# Cytohesin-1 (CYTH1), Homo sapiens

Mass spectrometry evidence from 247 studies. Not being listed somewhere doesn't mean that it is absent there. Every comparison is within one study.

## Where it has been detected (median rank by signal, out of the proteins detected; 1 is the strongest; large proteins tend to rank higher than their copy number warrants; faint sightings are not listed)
HMy2.C1R cells; rank 1100 of 7700 (1 study)
naive T cells; rank 1100 of 5400 (1 study)
CD4+ CAR-T cells; rank 1200 of 5100 (1 study)
memory T cells; rank 1400 of 5500 (1 study)
substantia nigra; rank 1400 of 5000 (2 studies, 830 to 2100)
temporal lobe; rank 1300 of 3800 (1 study)
conventional CD4+ T cells; rank 1200 of 3000 (1 study)
parietal cortex; rank 1300 of 3700 (1 study)
LP-1 cells; rank 2000 of 8100 (1 study)
blood neutrophils; rank 1400 of 3900 (8 studies, middle half 1300 to 1600)
regulatory T cells; rank 1300 of 3100 (1 study)
CD3+ T cells; rank 1300 of 3100 (1 study)
occipital cortex; rank 1500 of 3800 (1 study)
mature monocyte-derived dendritic cells; rank 1500 of 3800 (1 study)
peripheral blood mononuclear cells; rank 1900 of 6100 (4 studies, 1300 to 3400)
CD4+ T cells; rank 1700 of 5200 (4 studies, 480 to 3100)
skull; rank 1400 of 3300 (1 study)
sputum; rank 1300 of 2600 (1 study)
CD8+ T cells; rank 1300 of 2800 (2 studies, 1200 to 1400)
monocyte-derived mature dendritic cells; rank 1600 of 3900 (1 study)
OPM-2 cells; rank 2300 of 8100 (1 study)
lymphoma cell lines; rank 2500 of 9100 (1 study)
pleura; rank 2000 of 5500 (1 study)
skeletal muscle; rank 1600 of 3400 (2 studies, 1400 to 1700)
mature monocyte-derived dendritic cells (Homo sapiens with human herpesvirus 1); rank 1700 of 3800 (1 study)
neutrophils; rank 1500 of 2900 (5 studies, 1100 to 1700)
oral squamous cell carcinoma; rank 1900 of 4600 (1 study)
carotid atherosclerotic plaque; rank 1800 of 4400 (1 study)
low-density neutrophils; rank 1600 of 3100 (1 study)
CD8+ CAR-T cells; rank 2300 of 6400 (1 study)
skin; rank 1800 of 4100 (2 studies, 1600 to 2100)
mature monocyte-derived dendritic cells (Homo sapiens with human herpesvirus 2); rank 1800 of 3800 (1 study)
T cells; rank 1800 of 4000 (3 studies, 1700 to 2300)
monocyte-derived mature dendritic cells (Homo sapiens with Human alphaherpesvirus 1); rank 1800 of 3900 (1 study)
CD4+CCR6+ T cells; rank 2100 of 5000 (1 study)
MM.1S cells; rank 2200 of 5400 (7 studies, 980 to 4900)
cerebral cortex; rank 2300 of 6200 (2 studies, 1400 to 3300)
microglia; rank 2600 of 7200 (1 study)
placenta; rank 1500 of 2500 (1 study)
white matter; rank 2200 of 5200 (2 studies, 2200 to 2300)
NALM-6 cells; rank 2800 of 8100 (1 study)
T-ALL cells; rank 2700 of 7500 (1 study)
monocyte-derived mature dendritic cells (Homo sapiens with Human alphaherpesvirus 2); rank 2000 of 3900 (1 study)
brain; rank 2200 of 4700 (3 studies, 2000 to 4400)
ovarian tumor; rank 3000 of 8900 (1 study)
breast tumor; rank 2300 of 4900 (1 study)
RC-K8 cells; rank 2900 of 7800 (1 study)
SD-1 cells; rank 2500 of 5700 (1 study)
liver; rank 2700 of 5900 (2 studies, 2100 to 3200)
prefrontal cortex; rank 3300 of 8500 (1 study)
tonsil; rank 2500 of 5000 (1 study)
transplanted colon organoids; rank 2900 of 6700 (1 study)
CA1 region of hippocampus; rank 2600 of 5300 (1 study)
medulla oblongata; rank 2000 of 2900 (1 study)
monocyte-derived macrophages; rank 2800 of 5700 (4 studies, 1700 to 3000)
frontal cortex; rank 2400 of 4100 (3 studies, 1200 to 2500)
activated CD4+ T cells; rank 2200 of 3400 (1 study)
hippocampus; rank 2700 of 5300 (1 study)
blood; rank 2200 of 3400 (1 study)
OCI-AML3 cells; rank 2000 of 2900 (1 study)
Ramos cells; rank 3000 of 6600 (3 studies, 3000 to 4200)
colon goblet cells; rank 3100 of 6800 (1 study)
JJN-3 cells; rank 3500 of 8400 (1 study)
colon; rank 2600 of 4800 (1 study)
premotor cortex; rank 2300 of 3700 (1 study)
AML cells; rank 3000 of 6000 (1 study)
intermediate monocytes; rank 2500 of 4100 (1 study)
SEM cells; rank 3600 of 8100 (1 study)
iPSC-derived dopaminergic neurons; rank 3700 of 8800 (1 study)
iPSC-derived macrophages; rank 2900 of 5300 (3 studies, 1700 to 3300)
iPSC-derived microglia; rank 3300 of 6700 (2 studies, 2800 to 3700)
Jurkat cells; rank 3500 of 7500 (8 studies, middle half 2700 to 3900)
KCNR cells; rank 3800 of 8700 (1 study)
induced regulatory T cells; rank 2400 of 3500 (1 study)
BE(2)-C cells; rank 3500 of 7400 (1 study)
perirhinal cortex; rank 2900 of 4900 (1 study)
soleus muscle; rank 2500 of 3600 (1 study)
mobilized peripheral blood CD34+ cells; rank 3800 of 8300 (1 study)
PSN1 cells; rank 4000 of 8900 (1 study)
entorhinal cortex; rank 2900 of 4800 (1 study)
EGI-1 cells; rank 3200 of 5800 (1 study)
endometrium; rank 2700 of 4000 (1 study)
colon organoids; rank 3700 of 7500 (1 study)
SH-SY5Y cells; rank 3900 of 8100 (8 studies, middle half 3800 to 4300)
leukemic stem/progenitor cells; rank 3900 of 7800 (1 study)
fibroblasts; rank 3800 of 7600 (1 study)
MAST109 cells; rank 4100 of 8700 (1 study)
umbilical vein endothelial cells; rank 3500 of 6500 (1 study)
brainstem; rank 2800 of 4000 (1 study)
skin organoid epidermis; rank 3700 of 7100 (1 study)
PANC-1 cells; rank 4200 of 8600 (1 study)
mammary epithelial and breast cancer cell lines; rank 3000 of 4300 (1 study)
Mast97 cells; rank 4200 of 8700 (1 study)
SKM-1 cells; rank 3500 of 6000 (1 study)
NCI-H2030 cells; rank 3400 of 5600 (2 studies, 3400 to 3500)
vertebra; rank 3500 of 5700 (1 study)
JeKo-1 cells; rank 3400 of 5500 (1 study)
Kasumi-1 cells; rank 3100 of 4500 (3 studies, 2400 to 3800)
EA.hy926 cells; rank 4100 of 7900 (2 studies, 2900 to 5400)
HMC3 cells; rank 4200 of 8200 (1 study)
SUM159PT cells; rank 4000 of 7200 (1 study)
iPSC-derived astrocytes; rank 3900 of 6800 (2 studies, 3600 to 4200)
AMO-1 cells; rank 3400 of 5300 (1 study)
induced neurons; rank 4100 of 7600 (3 studies, 2300 to 4500)
COR-L24 cells; rank 4400 of 8500 (1 study)
HT-1080 cells; rank 4500 of 8900 (1 study)
A375R cells; rank 3600 of 5600 (1 study)
MCF10A cells; rank 3900 of 6300 (1 study)
U2OS cells; rank 4700 of 9300 (2 studies, 2700 to 6700)
colon cancer cells; rank 3800 of 6100 (1 study)
HT-29 cells; rank 4200 of 7500 (1 study)
HepG2 cells; rank 4400 of 7900 (6 studies, 3700 to 5100)
metastatic pancreatic ductal adenocarcinoma tumor; rank 4100 of 7000 (1 study)
DKFZ-BT66 cells; rank 3700 of 5700 (1 study)
DKFZ-BT40 cells; rank 3700 of 5600 (1 study)
KBM-7 cells; rank 4300 of 7500 (1 study)
patient-derived tumoroids; rank 4100 of 6600 (1 study)
THP-1 macrophages; rank 3700 of 5500 (4 studies, 630 to 4200)
blood outgrowth endothelial cells; rank 4600 of 8300 (1 study)
HCCLM3 cells; rank 3800 of 5800 (1 study)
MDA-MB-231 cells; rank 4300 of 7300 (3 studies, 3000 to 6400)
fibroblasts (Homo sapiens with human cytomegalovirus); rank 4100 of 6600 (1 study)
cerebral organoids; rank 4000 of 6100 (1 study)
liver sinusoidal endothelial cells; rank 4200 of 6800 (1 study)
HCT-15 cells; rank 3800 of 5400 (1 study)
HEK293 cells; rank 4700 of 8200 (10 studies, middle half 4400 to 5300)
myocardium; rank 4000 of 6000 (1 study)
NCI-H929 cells; rank 4800 of 8500 (1 study)
endothelial colony forming cells; rank 4700 of 8300 (1 study)
RKO cells; rank 4000 of 5900 (1 study)
cardiac endothelial cells; rank 4800 of 8400 (1 study)
SW480 cells; rank 4600 of 7700 (2 studies, 3800 to 5400)
K562 cells; rank 4800 of 8200 (4 studies, 4200 to 5300)
K029A cells; rank 4300 of 6600 (1 study)
lung; rank 5000 of 8800 (3 studies, 1600 to 6000)
pancreatic cancer cells; rank 4200 of 6300 (1 study)
cultured cancer cells; rank 4900 of 8300 (1 study)
VL-17A cells; rank 4200 of 6100 (1 study)
A375 cells; rank 4500 of 7100 (4 studies, 3100 to 5900)
medulloblastoma; rank 4600 of 7200 (1 study)
OECM-1 cells; rank 4400 of 6700 (1 study)
THP-1 macrophages (Homo sapiens with Vaccinia virus); rank 4600 of 7200 (1 study)
iPSC-derived neurons; rank 5000 of 8200 (2 studies, 4900 to 5000)
mesenchymal stem cells; rank 4500 of 6800 (1 study)
HEK293T cells; rank 4900 of 8000 (8 studies, middle half 4200 to 6000)
MEL202 R625G-DEG cells; rank 4900 of 7900 (1 study)
head and neck squamous cell carcinoma tumor; rank 5300 of 9200 (1 study)
MDA-MB-468 cells; rank 5300 of 8800 (2 studies, 4200 to 6300)
MV4-11 cells; rank 4900 of 7400 (1 study)
MCF7 cells; rank 5000 of 7600 (3 studies, 3500 to 5900)
1321N1 cells; rank 5900 of 11000 (1 study)
SK-N-BE(2) cells; rank 5000 of 7600 (1 study)
IMR-90 cells; rank 5300 of 8500 (1 study)
SK-MEL-2 cells; rank 5200 of 8000 (1 study)
CD34+ hematopoietic stem/progenitor cells; rank 4800 of 7000 (1 study)
gastric cancer cell lines; rank 5000 of 7500 (1 study)
HFFF-TERT fibroblasts (Homo sapiens with Human betaherpesvirus 5); rank 5200 of 7800 (1 study)
lung endothelial cells; rank 5400 of 8500 (1 study)
NCI-H1568 cells; rank 5000 of 7200 (1 study)
Merkel cell carcinoma xenograft tumor (Homo sapiens with Mus musculus); rank 6100 of 11000 (1 study)
colorectal tumor; rank 5900 of 10000 (1 study)
TT cells; rank 5400 of 8100 (1 study)
Huh7 cells; rank 5500 of 8200 (3 studies, 4500 to 6000)
SK-MEL-28 cells; rank 6400 of 11000 (1 study)
KYSE-270 cells; rank 5600 of 8300 (1 study)
kidney endothelial cells; rank 5800 of 8500 (1 study)
HCT116 cells; rank 6300 of 9000 (3 studies, 5600 to 6500)
LS180 cells; rank 7000 of 11000 (1 study)
D283 Med cells; rank 6700 of 9600 (1 study)

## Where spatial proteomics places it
cytosol, including cytoskeleton; HCC827 cells
plasma membrane; HEK293 cells

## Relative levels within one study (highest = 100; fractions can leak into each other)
haematopoietic and lymphoid cancer cell lines 100, pleura cancer cell lines 57, skin cancer cell lines 51, biliary tract cancer cell lines 51, down to central nervous system cancer cell lines 22
HCC1569 cells 100, HCC1187 cells 91, HCC1954 cells 63, LCC2 cells 60, down to HCC70 cells 56
MDA-MB-157 cells 100, HCC1143 cells 77, T47D cells 57, HCC1419 cells 56, down to CAL-51 cells 37
SD-1 cells 100, SKM-1 cells 49, Kasumi-1 cells 36, SIG-M5 cells 26, down to UT-7 cells 8
CCRF-SB cells 100, COG-LL-356h cells 97, MOLT-14 cells 89, TALL-104 cells 84, down to 697 cells 22
CCRF-SB cells 100, Kasumi-2 cells 65, RPMI-8402 cells 39, MHH-CALL-2 cells 34, down to DND-41 cells 5
Jurkat cells 100, SK-N-AS cells 76, CAL-33 cells 34, HEK293T cells 20
SNU-182 cells 100, PLC/PRF/5 cells 76, SNU-387 cells 62, HLE cells 45, down to HuH-6 cells 16
NCI-H2030 cells 100, Jurkat cells 63, SK-MEL-2 cells 46, A431 cells 34, down to NCI-H1975 cells 10
SNU-182 cells 100, PLC/PRF/5 cells 76, SNU-387 cells 61, HLE cells 45, down to Huh-6 cells 16

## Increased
human A549 lung epithelial cells carrying an ISG15-promoter Renilla reporter (AIR cells) | IFN-beta deltaS13 10x vs mock | 2.3-fold (n=3)
human stem cell-derived lung alveolar type II epithelial cells | nsp15 K290A EndoU mutant vs wild-type SARS-CoV-2 (72 h) | quantified only in K290A 72h (n=3)
primary B cells isolated from human peripheral blood and cultured | EBV infection (28 days) vs uninfected | 1.6-fold (n=3)
chromatin fraction of human BLaER1 cells | 24 h after induction vs uninduced, both DMSO vehicle | 3.2-fold (n=3)
cultured human brain endothelial cells | interferon gamma vs untreated | 1.7-fold (n=3)
cultured human cells | covalent PIN1 inhibitor CL71 vs DMSO | 1.6-fold (n=2)
cultured human cells | covalent PIN1 inhibitor CL74 vs DMSO | 1.4-fold (n=2)
embryoid bodies differentiated from human HS980 embryonic stem cells vs human HS980 embryonic stem cells | embryoid body differentiation vs undifferentiated stem cells | 1.5-fold (n=3)
microdissected parenchymal regions of pancreas from pancreatic ductal adenocarcinoma patients | neoplastic parenchyma vs histologically healthy acinar parenchyma | 3.8-fold (n=9)
human HDMB03 Group 3 medulloblastoma cells | SMARCA4 knockdown vs control | 1.5-fold (n=4)
human HEK293 cells | ATP5F1B knockout vs wild type | 1.6-fold (n=3)
human HEK293T cells | MLN4924 (2 µM, 24 h) vs DMSO | 2-fold (n=3)
human HEK293T cells | MG132 vs DMSO in cysteine-free medium | 6.6-fold (n=4)
human HEK293T cells | MLN4924 vs DMSO in cysteine-free medium | 2.5-fold (n=4)
human hiPSC-derived Ngn2-induced neurons vs human hiPSCs | Ngn2-induced neurons (18 days) vs hiPSCs | 6.4-fold (n=2)
H9 human embryonic stem cells differentiating into induced neurons by NGN2 induction | day 8 vs day 0 of neuronal differentiation | 1.5-fold (n=2)
H9 human embryonic stem cells differentiating into induced neurons by NGN2 induction | day 10 vs day 0 of neuronal differentiation | 1.6-fold (n=2)
human iPSC-derived cells carrying doxycycline-inducible NGN2, cultured feeder-free | day 7 of neuronal induction vs undifferentiated iPSCs | 2.8-fold (n=3)
human iPSC-derived cells carrying doxycycline-inducible NGN2, cultured feeder-free | day 14 of neuronal induction vs undifferentiated iPSCs | 3.9-fold (n=3)
macrophages differentiated from human induced pluripotent stem cells | IFNγ plus LPS (48 h) vs untreated | 1.9-fold (n=3)
human KOLF2.1J iPSCs differentiated into neurons in culture | day 7 of neuronal differentiation vs undifferentiated iPSCs | 3.3-fold (n=5)
human KOLF2.1J iPSCs differentiated into neurons in culture | day 10 of neuronal differentiation vs undifferentiated iPSCs | 5.3-fold (n=5)
human KOLF2.1J iPSCs differentiated into neurons in culture | day 14 of neuronal differentiation vs undifferentiated iPSCs | 6.2-fold (n=5)
human KOLF2.1J iPSCs differentiated into neurons in culture | day 21 of neuronal differentiation vs undifferentiated iPSCs | 6.6-fold (n=5)
human KOLF2.1J iPSCs differentiated into neurons in culture | day 28 of neuronal differentiation vs undifferentiated iPSCs | 6.8-fold (n=5)
human Ff-I01 iPSCs differentiated into hepatocyte-like cells in 2D culture | day 13 of differentiation vs day 0 iPSCs | 2.1-fold (n=3)
human Ff-I01 iPSCs differentiated into hepatocyte-like cells in 2D culture | day 17 of differentiation vs day 0 iPSCs | 3.3-fold (n=2)
human Ff-I01 iPSCs differentiated into hepatocyte-like cells in 2D culture | day 21 of differentiation vs day 0 iPSCs | 3.2-fold (n=3)
human K562 cells stably transduced with a lentiviral vector | LIN28A overexpression vs empty vector | 1.4-fold (n=3)
liver tissue from patients with hepatocellular carcinoma | hepatocellular carcinoma tumor vs adjacent non-tumor tissue | 1.9-fold (n=124)
human LNCaP cells grown in charcoal-stripped serum medium | 10 nM R1881 vs ethanol vehicle | 1.6-fold (n=3)
human MDA-MB-231 breast cancer cells | palbociclib (7 days) vs DMSO, in serum-containing medium | 1.4-fold (n=2)
human PANC-1 pancreatic cancer cells | RMC-7977 (168 h) vs DMSO | 2-fold (n=3)
sonicate fluid from arthroplasty components removed at revision surgery from people | periprosthetic joint infection vs non-infectious arthroplasty failure | 2.9-fold (n=24)
human SW1222 colorectal cancer cells | acidic pH 6.4 vs pH 7.4, both in hypoxia | 1.7-fold (n=3)
human SW620 colorectal adenocarcinoma cells vs human SW480 colorectal adenocarcinoma cells | SW620 vs SW480 cells | 1.6-fold (n=3)
human TOV-112D ovarian cancer cells treated with transfection reagent | tRNALeu(TAA) transfection vs no tRNA, both with 100 nM camptothecin | 1.7-fold (n=3)
human U937 promonocytic cells | DON vs untreated | 1.4-fold (n=3)
human VCaP prostate cancer cells after 2 days in hormone-deprived medium | 1 nM R1881 for 28 h vs DMSO | 2.6-fold (n=3)

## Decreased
primary B cells isolated from human peripheral blood and cultured | EBV infection (2 days) vs uninfected | 1.7-fold (n=3)
human HCT-116 colon cancer cells | CB039 (24 h) vs DMSO | 1.6-fold (n=4)
human HEK293T cells | chronic heat stress 39 °C for 4 days vs 37 °C, wild type | 1.6-fold (n=3)
human HEK293T cells | chronic heat stress 39 °C for 4 days vs 37 °C, Hsp90α knockout | 1.5-fold (n=3)
H9 human embryonic stem cells differentiating into induced neurons by NGN2 induction | day 1 vs day 0 of neuronal differentiation | 1.5-fold (n=2)
human K029A melanoma cells | chronic BRAF-inhibitor resistant vs parental, both DMSO-treated | 1.6-fold (n=3)
early-stage non-small cell lung cancer tumours | squamous cell carcinoma vs adenocarcinoma | 1.3-fold (n=32)
human MCF7 breast cancer cells | STARD7 shRNA knockdown vs control shRNA | 2.9-fold (n=3)
human MCF7 breast cancer cells | long-term estrogen-deprived (LTED) cells in their own estrogen-free medium vs parental cells in normal medium | 2.3-fold (n=3)
human MCF7 breast cancer cells | long-term estrogen deprivation vs parental regular medium | 2.2-fold (n=3)
human MM.1S multiple myeloma cells | E14 (1 µM, 18 h) vs DMSO | 4.2-fold (n=4)
monocyte-derived myeloid cells from healthy human blood donors | CAF-induced MDSC vs immature dendritic cells | 1.6-fold (n=3)
human NB1 neuroblastoma cells | ALKAL2 with lorlatinib vs ALKAL2 alone, 24 h | 1.3-fold (n=2)
human OCI-Ly18 diffuse large B cell lymphoma cells | DOT1L inhibitor plus EZH2 inhibitor vs DMSO | 1.7-fold (n=4)
human PANC-1 pancreatic cancer cells | PRLX-93936 (500 nM, 10 h) vs DMSO | 1.7-fold (n=3)
in vitro stimulated primary human T cells | chronic vs acute stimulation at day 8 | 4.1-fold (n=3)
PMA-differentiated human THP-1 macrophages | MVA infection (12 h) vs mock-infected (12 h) | 1.4-fold (n=2)
human U251 glioblastoma cells under continuous temozolomide treatment | temozolomide for 6 days vs untreated | 1.7-fold (n=5)
human WERI-RB1 retinoblastoma cells | etoposide-resistant WERI-ETOR vs parental WERI-RB1 | 4-fold (n=5)

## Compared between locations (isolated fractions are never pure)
Homo sapiens | blood outgrowth endothelial cells vs umbilical vein endothelial cells, both untreated | 2.6-fold higher (n=3)
Homo sapiens CD4+ T cells | nucleus vs cytosol, resting cells | 2.5-fold lower (n=3)
Homo sapiens CD4+ T cells | membrane/organelle fraction vs cytosol, resting cells | 1.5-fold lower (n=3)
cortical brain tissue of healthy adult humans | isolated cerebral vessels vs bulk cortical tissue | 2.3-fold lower (n=4)